## Os05g0453700 (Os05g0453700 protein) in Oryza sativa

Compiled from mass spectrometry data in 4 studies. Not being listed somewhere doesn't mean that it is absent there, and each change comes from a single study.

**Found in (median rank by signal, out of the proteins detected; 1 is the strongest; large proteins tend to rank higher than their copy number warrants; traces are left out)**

  seed; #390 of 6000 (1 study)
  leaf; #3500 of 7700 (2 studies, 2000 to 4900)
  seedling; #2900 of 4200 (1 study)

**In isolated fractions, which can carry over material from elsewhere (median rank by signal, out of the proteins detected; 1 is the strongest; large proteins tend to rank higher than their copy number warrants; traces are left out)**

  mature grain, starch granules; #320 of 1200 (1 study)

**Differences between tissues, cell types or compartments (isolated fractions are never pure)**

  Oryza sativa; seed vs leaf: 8.1-fold higher (n=3)